Gallus gallus LOC101750690 – Tryptophanyl-tRNA synthetase

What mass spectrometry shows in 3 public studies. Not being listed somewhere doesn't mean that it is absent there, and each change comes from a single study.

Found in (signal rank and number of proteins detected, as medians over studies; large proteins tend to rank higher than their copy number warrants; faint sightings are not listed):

- liver	rank 3600 of 5300 (1 study)

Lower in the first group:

- day 6 vs day 1 of chondrogenic culture, in chondrogenic micromass cultures from chicken embryonic limb bud chondroprogenitor cells: 2.2× (n=3)

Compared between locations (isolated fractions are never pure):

- migrasomes (trypsin) vs cell body, in Gallus gallus embryo cells: 2.1× higher (n=2)